**MBL fold metallo-hydrolase (PA3614) in Pseudomonas aeruginosa [Q9HY12]**

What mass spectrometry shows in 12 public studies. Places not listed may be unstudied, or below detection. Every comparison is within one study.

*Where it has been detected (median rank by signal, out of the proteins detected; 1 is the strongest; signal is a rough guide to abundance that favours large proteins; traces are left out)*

* cultured cells (Pseudomonas aeruginosa with Pseudomonas phage WCHPA-P1): no. 310 of 3400 (1 study)
* cultured cells: no. 520 of 3100 (8 studies, middle half 400 to 760)
* cultured cells (Pseudomonas aeruginosa with Pseudomonas phage phiKZ): no. 1200 of 3000 (2 studies, 1200 to 1300)
* intracellular in epithelial cells (Pseudomonas aeruginosa with Homo sapiens): no. 2500 of 4200 (1 study)

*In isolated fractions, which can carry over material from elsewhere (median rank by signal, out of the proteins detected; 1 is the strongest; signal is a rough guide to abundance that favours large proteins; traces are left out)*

* cultured cells, extracellular vesicles: no. 220 of 1800 (1 study)

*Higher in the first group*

* Pseudomonas aeruginosa cultured in LB medium to early stationary phase; oxaborole-resistant mutant 5 vs wild type: 1.6-fold (n=4)
* Pseudomonas aeruginosa cultured in LB medium to early stationary phase; oxaborole-resistant mutant 7 vs wild type: 1.6-fold (n=4)